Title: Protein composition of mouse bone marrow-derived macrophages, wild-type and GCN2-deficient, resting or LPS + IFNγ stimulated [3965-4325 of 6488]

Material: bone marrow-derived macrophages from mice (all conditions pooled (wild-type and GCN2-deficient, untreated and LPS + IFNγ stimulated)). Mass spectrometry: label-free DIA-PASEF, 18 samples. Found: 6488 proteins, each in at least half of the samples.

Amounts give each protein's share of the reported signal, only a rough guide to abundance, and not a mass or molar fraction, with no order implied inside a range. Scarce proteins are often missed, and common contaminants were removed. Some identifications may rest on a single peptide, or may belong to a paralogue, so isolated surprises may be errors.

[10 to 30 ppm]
RIKEN cDNA 9930111J21 gene 2 (9930111J21Rik2); ATP-binding cassette sub-family G member 1 (Abcg1); Acetyl-coenzyme A synthetase 2-like, mitochondrial (Acss1); Adenylate cyclase type 7 (Adcy7); Protein argonaute-3 (Ago3); 1-acyl-sn-glycerol-3-phosphate acyltransferase epsilon (Agpat5); Interferon-inducible protein AIM2 (Aim2); Adenylate kinase isoenzyme 6 (Ak6); Dol-P-Man:Man(7)GlcNAc(2)-PP-Dol alpha-1,6-mannosyltransferase (Alg12); Alpha-1,3/1,6-mannosyltransferase ALG2 (Alg2); Anaphase-promoting complex subunit 4 (Anapc4); AP-4 complex subunit epsilon-1 (Ap4e1); Amyloid-beta precursor protein (App); ADP-ribosylation factor GTPase-activating protein 3 (Arfgap3).
Damage-control phosphatase ARMT1 (Armt1); Arpin (Arpin); Arrestin domain-containing protein 1 (Arrdc1); Histone chaperone ASF1A (Asf1a); Set1/Ash2 histone methyltransferase complex subunit ASH2 (Ash2l); ATPase family AAA domain-containing protein 2 (Atad2); Arginyl-tRNA--protein transferase 1 (Ate1); Polyamine-transporting ATPase 13A2 (Atp13a2); Ataxin-3 (Atxn3); RIKEN cDNA B430306N03 gene (B430306N03Rik); Beta-1,4 N-acetylgalactosaminyltransferase 1 (B4galnt1); Bcl-2-like protein 13 (Bcl2l13); B-cell CLL/lymphoma 7 protein family member C (Bcl7c); Dual E2 ubiquitin-conjugating enzyme/E3 ubiquitin-protein ligase BIRC6 (Birc6).
Biogenesis of lysosome-related organelles complex 1 subunit 3 (Bloc1s3); Vesicle transport protein SEC20 (Bnip1); BRCA1-associated protein (Brap); Caldesmon 1 (Cald1); Histone-arginine methyltransferase CARM1 (Carm1); Peripheral plasma membrane protein CASK (Cask); Coiled-coil domain-containing protein 90B, mitochondrial (Ccdc90b); Cyclin-Y (Ccny); T-complex protein 1 subunit zeta-2 (Cct6b); CMRF35-like molecule 8 (Cd300a); Leukocyte antigen CD37 (Cd37); Borealin (Cdca8); Cyclin-dependent kinase 13 (Cdk13); Cyclin-dependent kinase 14 (Cdk14).
Cyclin-dependent kinase inhibitor 1 (Cdkn1a); Histone H3-like centromeric protein A (Cenpa); Cilia- and flagella-associated protein 251 (Cfap251); Coiled-coil-helix-coiled-coil-helix domain-containing protein 2 (Chchd2); Cholesin (Chlsn); Charged multivesicular body protein 2b (Chmp2b); Protein Churchill (Churc1); Cytosolic iron-sulfur assembly component 2A (Ciao2a); Cytosolic iron-sulfur assembly component 3 (Ciao3); C-type lectin domain family 4, member a2 (Clec4a2); Polyribonucleotide 5'-hydroxyl-kinase Clp1 (Clp1); CCR4-NOT transcription complex subunit 6-like (Cnot6l); CCR4-NOT transcription complex subunit 7 (Cnot7); Cytochrome c oxidase assembly protein COX20, mitochondrial (Cox20).
Cyclic AMP-responsive element-binding protein 1 (Creb1); CREB-regulated transcription coactivator 2 (Crtc2); Interleukin-3 receptor class 2 subunit beta (Csf2rb2); Non-specific serine/threonine protein kinase (Csnk1g3); Transcriptional repressor CTCF (Ctcf); RNA polymerase-associated protein CTR9 homolog (Ctr9); Cytoplasmic tRNA 2-thiolation protein 2 (Ctu2); Cullin-4B (Cul4b); Spliceosome-associated protein CWC27 homolog (Cwc27); CXXC-type zinc finger protein 1 (Cxxc1); Cytochrome P450 2C29 (Cyp2c29); Lanosterol 14-alpha demethylase (Cyp51a1); Triacylglycerol hydrolase DDHD2 (Ddhd2); DDRGK domain-containing protein 1 (Ddrgk1).
ATP-dependent RNA helicase DDX24 (Ddx24); Delta(24)-sterol reductase (Dhcr24); ATP-dependent DNA/RNA helicase DHX36 (Dhx36); DmX-like protein 1 (Dmxl1); DnaJ homolog subfamily C member 1 (Dnajc1); DnaJ homolog subfamily C member 24 (Dnajc24); DnaJ homolog subfamily C member 5 (Dnajc5); Deoxynucleotidyltransferase terminal-interacting protein 2 (Dnttip2); Protein DOP1B (Dop1b); Protein C-mannosyl-transferase DPY19L1 (Dpy19l1); DNA damage-regulated autophagy modulator protein 2 (Dram2); D-aminoacyl-tRNA deacylase 2 (Dtd2); Dual specificity protein phosphatase 23 (Dusp23); Peroxisomal bifunctional enzyme (Ehhadh).
Eukaryotic translation initiation factor 1 (Eif1); Very long chain fatty acid elongase 5 (Elovl5); Endonuclease G, mitochondrial (Endog); Alpha-endosulfine (Ensa); Ectonucleoside triphosphate diphosphohydrolase 5 (Entpd5); EGF domain-specific O-linked N-acetylglucosamine transferase (Eogt); Eosinophil peroxidase (Epx); Endoplasmic reticulum lectin 1 (Erlec1); Ethanolamine kinase 1 (Etnk1); Exosome complex component CSL4 (Exosc1); Exosome complex component 10 (Exosc10); Protein FAM98A (Fam98a); Protocadherin Fat 2 (Fat2); F-box only protein 3 (Fbxo3).
rRNA-processing protein FCF1 homolog (Fcf1); IgG receptor FcRn large subunit p51 (Fcgrt); Adrenodoxin, mitochondrial (Fdx1); Ferredoxin-2, mitochondrial (Fdx2); FYVE, RhoGEF and PH domain-containing protein 4 (Fgd4); Peptidyl-prolyl cis-trans isomerase FKBP11 (Fkbp11); Peptidyl-prolyl cis-trans isomerase FKBP5 (Fkbp5); FAD synthase (Flad1); Fibronectin (Fn1); Folliculin-interacting protein 1 (Fnip1); Formyl peptide receptor 2 (Fpr2); FRY-like transcription coactivator (Fryl); Fucose mutarotase (Fuom); Galactose-1-phosphate uridylyltransferase (Galt).
Transcriptional repressor p66 alpha (Gatad2a); Gem-associated protein 2 (Gemin2); Ribosome-releasing factor 2, mitochondrial (Gfm2); GRB10-interacting GYF protein 1 (Gigyf1); DNA replication complex GINS protein PSF2 (Gins2); DNA replication complex GINS protein PSF3 (Gins3); Golgi-associated plant pathogenesis-related protein 1 (Glipr2); Guanine nucleotide-binding protein G(I)/G(S)/G(O) subunit gamma-T2 (Gngt2); Protein GPR107 (Gpr107); Protein Aster-B (Gramd1b); Glutamate-rich WD repeat-containing protein 1 (Grwd1); Glutathione S-transferase theta-3 (Gstt3); Histocompatibility 2, Q region locus 4 (H2-Q4); Histocompatibility 2, T region locus 24 (H2-T24).
Haloacid dehalogenase-like hydrolase domain-containing 5 (Hdhd5); HEAT repeat-containing protein 3 (Heatr3); Hereditary hemochromatosis protein homolog (Hfe); Histone PARylation factor 1 (Hpf1); Iron-sulfur cluster co-chaperone protein HscB (Hscb); Intercellular adhesion molecule 2 (Icam2); Immunoglobulin superfamily member 6 (Igsf6); Inhibitor of nuclear factor kappa-B kinase subunit epsilon (Ikbke); Interleukin-15 receptor subunit alpha (Il15ra); Interleukin-4 receptor subunit alpha (Il4r); Integrator complex subunit 10 (Ints10); Immunity-related GTPase family Q protein (Irgq); Iron-sulfur cluster assembly 2 homolog, mitochondrial (Isca2); T-cell immunomodulatory protein (Itfg1).
Integrin alpha-X (Itgax); KN motif and ankyrin repeat domain-containing protein 2 (Kank2); E3 ubiquitin-protein ligase KCMF1 (Kcmf1); Keratinocyte-associated transmembrane protein 2 (Kct2); BTB/POZ domain-containing adapter for CUL3-mediated RhoA degradation protein 3 (Kctd10); Kinesin-like protein KIF11 (Kif11); Kinesin-like protein KIF13A (Kif13a); Kinesin-like protein KIF1B (Kif1b); Kinesin-like protein KIF21B (Kif21b); Kinesin-like protein KIF3B (Kif3b); Kinesin light chain 4 (Klc4); Kelch-like protein 9 (Klhl9); Importin subunit alpha-1 (Kpna2); Krev interaction trapped protein 1 (Krit1).
Dolichyl-diphosphooligosaccharide--protein glycosyltransferase subunit KCP2 (Krtcap2); Ribosomal biogenesis protein LAS1L (Las1l); Linker for activation of T-cells family member 2 (Lat2); RNA polymerase-associated protein LEO1 (Leo1); Lysozyme C-1 (Lyz1); Mannosyl-oligosaccharide 1,2-alpha-mannosidase IA (Man1a1); Male-enhanced antigen 1 (Mea1); MTOR-associated protein MEAK7 (Meak7); RNA N(6)-adenosine-methyltransferase METTL16 (Mettl16); MICAL-like protein 1 (Micall1); Allergin-1 (Milr1); Protein MIX23 (Mix23); Malonyl-CoA decarboxylase, mitochondrial (Mlycd); Molybdopterin synthase sulfur carrier subunit (Mocs2).
Mortality factor 4-like protein 2 (Morf4l2); 3-mercaptopyruvate sulfurtransferase (Mpst); Mitochondrial inner membrane protein Mpv17 (Mpv17); Large ribosomal subunit protein uL15m (Mrpl15); Large ribosomal subunit protein bL17m (Mrpl17); Large ribosomal subunit protein bL19m (Mrpl19); Large ribosomal subunit protein uL2m (Mrpl2); Large ribosomal subunit protein bL20m (Mrpl20); Large ribosomal subunit protein bL27m (Mrpl27); Large ribosomal subunit protein bL28m (Mrpl28); Large ribosomal subunit protein uL3m (Mrpl3); Large ribosomal subunit protein bL34m (Mrpl34); Large ribosomal subunit protein mL40 (Mrpl40); Large ribosomal subunit protein mL44 (Mrpl44).
Large ribosomal subunit protein mL49 (Mrpl49); Small ribosomal subunit protein uS3m (Mrps24); Small ribosomal subunit protein mS33 (Mrps33); Small ribosomal subunit protein mS35 (Mrps35); Small ribosomal subunit protein uS5m (Mrps5); Small ribosomal subunit protein bS6m (Mrps6); Mitochondrial fission regulator 1-like (Mtfr1l); Myotubularin-related protein 12 (Mtmr12); Diphosphomevalonate decarboxylase (Mvd); Myosin-14 (Myh14); Unconventional myosin-Id (Myo1d); Nuclear cap-binding protein subunit 2 (Ncbp2); Nuclear cap-binding protein subunit 3 (Ncbp3); Nuclear receptor coactivator (Ncoa3).
NADH dehydrogenase [ubiquinone] 1 alpha subcomplex subunit 1 (Ndufa1); Nectin-4 (Nectin4); Notchless protein homolog 1 (Nle1); Nucleoside diphosphate kinase, mitochondrial (Nme4); Nucleolar complex protein 4 homolog (Noc4l); H/ACA ribonucleoprotein complex subunit 3 (Nop10); Neurogenic locus notch homolog protein 1 (Notch1); Neurogenic locus notch homolog protein 2 (Notch2); E3 SUMO-protein ligase NSE2 (Nsmce2); 7-methylguanosine phosphate-specific 5'-nucleotidase (Nt5c3b); N-terminal Xaa-Pro-Lys N-methyltransferase 1 (Ntmt1); Cytosolic Fe-S cluster assembly factor NUBP1 (Nubp1); Nucleoporin NUP188 (Nup188); Nuclear pore membrane glycoprotein 210 (Nup210).
Inositol polyphosphate 5-phosphatase OCRL (Ocrl); Oxysterol-binding protein-related protein 1 (Osbpl1a); 3-oxoacyl-[acyl-carrier-protein] synthase, mitochondrial (Oxsm); Phosphofurin acidic cluster sorting protein 2 (Pacs2); Protein-arginine deiminase type-2 (Padi2); Paralemmin-1 (Palm); Gamma-parvin (Parvg); Protein polybromo-1 (Pbrm1); PCI domain-containing protein 2 (Pcid2); Protein piccolo (Pclo); Protein-L-isoaspartate O-methyltransferase domain-containing protein 1 (Pcmtd1); Pericentrin (Pcnt); CTP:phosphoethanolamine cytidylyltransferase (Pcyt2); Retinal rod rhodopsin-sensitive cGMP 3',5'-cyclic phosphodiesterase subunit delta (Pde6d).
Platelet-derived growth factor subunit A (Pdgfa); Protein disulfide-isomerase A5 (Pdia5); Profilin-3 (Pfn3); Phosphorylated adapter RNA export protein (Phax); PHD finger protein 11A (Phf11a); Piezo-type mechanosensitive ion channel component 1 (Piezo1); GPI-anchor transamidase component PIGU (Pigu); Phosphatidylinositol 4-phosphate 3-kinase C2 domain-containing subunit alpha (Pik3c2a); Type 2 phosphatidylinositol 4,5-bisphosphate 4-phosphatase (Pip4p2); Phosphatidylserine decarboxylase proenzyme, mitochondrial (Pisd); PITH domain-containing protein 1 (Pithd1); Procollagen-lysine,2-oxoglutarate 5-dioxygenase 2 (Plod2); Calcium-independent phospholipase A2-gamma (Pnpla8); DNA polymerase alpha catalytic subunit (Pola1).
Polymerase delta-interacting protein 3 (Poldip3); DNA-directed RNA polymerase II subunit RPB7 (Polr2g); DNA-directed RNA polymerase II subunit RPB9 (Polr2i); Peptidyl-prolyl cis-trans isomerase F, mitochondrial (Ppif); Peptidyl-prolyl cis-trans isomerase-like 3 (Ppil3); Protein phosphatase inhibitor 2 (Ppp1r2); Serine/threonine-protein phosphatase 2A catalytic subunit beta isoform (Ppp2cb); Serine/threonine-protein phosphatase 4 regulatory subunit 2 (Ppp4r2); 5'-AMP-activated protein kinase subunit beta-1 (Prkab1); Protein PRRC2A (Prrc2a); Proteasome activator complex subunit 4 (Psme4); Platelet-activating factor receptor (Ptafr); Tyrosine-protein phosphatase non-receptor type 18 (Ptpn18); Receptor-type tyrosine-protein phosphatase O (Ptpro).
tRNA pseudouridine synthase Pus10 (Pus10); Splicing factor C9orf78 homolog (Q3TQI7); Uncharacterized protein C11orf98 homolog (Q9D937); Ras-related protein Rab-33B (Rab33b); RalA-binding protein 1 (Ralbp1); RNA-binding protein 10 (Rbm10); Pre-mRNA-splicing factor RBM22 (Rbm22); RNA-binding protein 27 (Rbm27); RNA-binding motif protein 6 (Rbm6); Receptor expression-enhancing protein 3 (Reep3); Required for excision 1-B domain-containing protein (Rex1bd); Replication factor C subunit 1 (Rfc1); Riboflavin kinase (Rfk); Rho-related GTP-binding protein RhoC (Rhoc).
Ras and Rab interactor 2 (Rin2); Serine/threonine-protein kinase RIO3 (Riok3); Regulator of MON1-CCZ1 complex (Rmc1); E3 ubiquitin-protein ligase RMND5A (Rmnd5a); Ribonuclease H2 subunit A (Rnaseh2a); E3 ubiquitin ligase Rnf121 (Rnf121); E3 ubiquitin-protein ligase RNF126 (Rnf126); E3 ubiquitin-protein ligase RNF149 (Rnf149); Regulatory-associated protein of mTOR (Rptor); RNA 3'-terminal phosphate cyclase (RtcA); RNA polymerase-associated protein RTF1 homolog (Rtf1); Syndecan-4 (Sdc4); Selenoprotein S (Selenos); Small EDRK-rich factor 1 (Serf1).
SEC14 domain and spectrin repeat-containing protein 1 (Sestd1); SH3 and multiple ankyrin repeat domains protein 1 (Shank1); SHC-transforming protein 1 (Shc1); Solute carrier family 12 member 6 (Slc12a6); Monocarboxylate transporter 10 (Slc16a10); Amino acid transporter (Slc1a5); Solute carrier family 45 member 4 (Slc45a4); Anion exchange protein (Slc4a7); Sodium- and chloride-dependent betaine transporter (Slc6a12); Solute carrier organic anion transporter family member 4A1 (Slco4a1); Small acidic protein (Smap); Serine/threonine-protein kinase SMG1 (Smg1); Gene model 561, (NCBI) (Smim26); Survival of motor neuron-related-splicing factor 30 (Smndc1).
Synaptosomal-associated protein 47 (Snap47); Sorting nexin-20 (Snx20); Ankyrin repeat domain-containing protein SOWAHC (Sowahc); Transcription factor Sp3 (Sp3); Lactosylceramide alpha-2,3-sialyltransferase (St3gal5); Syntaxin-11 (Stx11); Syntaxin-16 (Stx16); Surfeit locus protein 1 (Surf1); Transcription initiation factor TFIID subunit 9 (Taf9); Serine/threonine-protein kinase TAO1 (Taok1); Threonine--tRNA ligase, mitochondrial (Tars2); Deoxyribonuclease TATDN1 (Tatdn1); TBC1 domain family member 23 (Tbc1d23); TBC1 domain family member 8B (Tbc1d8b).
Transforming growth factor beta-1 proprotein (Tgfb1); Transforming growth factor-beta receptor-associated protein 1 (Tgfbrap1); Probable tRNA(His) guanylyltransferase (Thg1l); Thiamine-triphosphatase (Thtpa); TIR domain-containing adapter molecule 2 (Ticam2); Triokinase/FMN cyclase (Tkfc); Transketolase-like protein 2 (Tktl2); Toll-like receptor 8 (Tlr8); Putative divalent cation/proton antiporter TMEM165 (Tmem165); Transmembrane protein 70, mitochondrial (Tmem70); Tumor necrosis factor (Tnf); TOM1-like protein 2 (Tom1l2); DNA topoisomerase 2-alpha (Top2a); TOX high mobility group box family member 4 (Tox4).
Thiopurine S-methyltransferase (Tpmt); Tumor protein p63-regulated gene 1-like protein (Tprg1l); TraB domain-containing protein (Trabd); TRIO and F-actin-binding protein (Triobp); tRNA methyltransferase 10 homolog C (Trmt10c); tRNA (adenine(58)-N(1))-methyltransferase non-catalytic subunit TRM6 (Trmt6); Transformation/transcription domain-associated protein (Trrap); Tuberin (Tsc2); Pre-rRNA-processing protein TSR1 homolog (Tsr1); Gamma-tubulin complex component 2 (Tubgcp2); Terminal uridylyltransferase 7 (Tut7); Ubiquitin-conjugating enzyme E2 D1 (Ube2d1); Ubiquitin-conjugating enzyme E2 G1 (Ube2g1); Ubiquitin-conjugating enzyme E2 R2 (Ube2r2).
Ubiquitin conjugation factor E4 A (Ube4a); E3 ubiquitin-protein ligase UHRF2 (Uhrf2); Protein unc-13 homolog D (Unc13d); Regulator of nonsense transcripts 2 (Upf2); U3 small nucleolar RNA-associated protein 15 homolog (Utp15); Utrophin (Utrn); Vascular endothelial zinc finger 1 (Vezf1); Vitamin K epoxide reductase complex subunit 1 (Vkorc1); Vitamin K epoxide reductase complex subunit 1-like protein 1 (Vkorc1l1); Vacuole membrane protein 1 (Vmp1); Wings apart-like protein homolog (Wapl); WD repeat domain phosphoinositide-interacting protein 4 (Wdr45); Pre-mRNA-splicing regulator WTAP (Wtap); Exportin-4 (Xpo4).
Xyloside xylosyltransferase 1 (Xxylt1); Protein archease (Zbtb8os); Zinc finger FYVE domain-containing protein 16 (Zfyve16); Abscission/NoCut checkpoint regulator (Zfyve19); Zinc finger CCCH-type with G patch domain-containing protein (Zgpat); DBIRD complex subunit ZNF326 (Znf326); Zinc finger protein 462 (Znf462); Zinc finger protein 516 (Znf516); Zinc finger protein 593 (Znf593); Zinc finger protein 638 (Znf638); Zinc finger protein 800 (Znf800).